## At1g80480, plastid transcriptionally active 17 in Arabidopsis thaliana

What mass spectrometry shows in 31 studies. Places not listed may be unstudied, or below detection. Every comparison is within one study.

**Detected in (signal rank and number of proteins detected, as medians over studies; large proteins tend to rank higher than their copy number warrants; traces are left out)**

  leaf [no. 770 of 2800 (7 studies, 630 to 1300)]
  seedling [no. 1000 of 4300 (11 studies, middle half 770 to 1300)]
  whole plant [no. 1200 of 4300 (2 studies, 910 to 1400)]
  seedling (Arabidopsis thaliana with Actinacidiphila bryophytorum) [no. 1100 of 2400 (1 study)]
  seedling (Arabidopsis thaliana with Actinacidiphila cocklensis) [no. 1100 of 2400 (1 study)]
  rosette [no. 1600 of 3800 (3 studies, 860 to 1900)]
  shoot [no. 2000 of 6000 (3 studies, 870 to 3800)]
  cell suspension culture [no. 2200 of 4800 (1 study)]
  leaf epidermis (Arabidopsis thaliana with Fusarium graminearum) [no. 1900 of 3600 (1 study)]
  cultured cells [no. 2600 of 4700 (2 studies, 1600 to 3600)]
  root [no. 5200 of 7800 (2 studies, 5100 to 5300)]

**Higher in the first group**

  clpc1 mutant vs wild type, in seedlings of Arabidopsis thaliana Col-0: 1.5-fold (n=3)
  24 h white light vs 0 h (etiolated), in whole seedlings of Arabidopsis thaliana Col-0 grown 3 days in the dark: 1.7-fold (n=3)
  48 h white light vs 0 h (etiolated), in whole seedlings of Arabidopsis thaliana Col-0 grown 3 days in the dark: 2-fold (n=3)
  72 h white light vs 0 h (etiolated), in whole seedlings of Arabidopsis thaliana Col-0 grown 3 days in the dark: 1.7-fold (n=3)
  96 h white light vs 0 h (etiolated), in whole seedlings of Arabidopsis thaliana Col-0 grown 3 days in the dark: 1.9-fold (n=3)

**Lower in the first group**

  cold (5 °C, 7 days) at low light vs 20 °C at standard light, both with dexamethasone, in leaves of hydroponically grown Arabidopsis thaliana plants carrying dexamethasone-inducible HvCKX2 (DEX:CKX): 2.7-fold
  carbon starvation vs control with carbon, in Arabidopsis thaliana Col-0 plants: 3-fold (n=4)
  nitrogen starvation vs control with nitrogen, in Arabidopsis thaliana Col-0 plants: 3.2-fold (n=4)
  carbon starvation vs control with carbon, in atg5 knockout, in Arabidopsis thaliana plants: 2.4-fold (n=4)
  nitrogen starvation vs control with nitrogen, in atg5 knockout, in Arabidopsis thaliana plants: 4.6-fold (n=4); this study has 3 more such comparisons

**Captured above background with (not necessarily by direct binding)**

  mtIF3-HA pull-down vs wild-type control pull-down, in anti-HA pull-downs from mitochondria purified from Arabidopsis thaliana: quantified only in mtIF3-HA (n=2)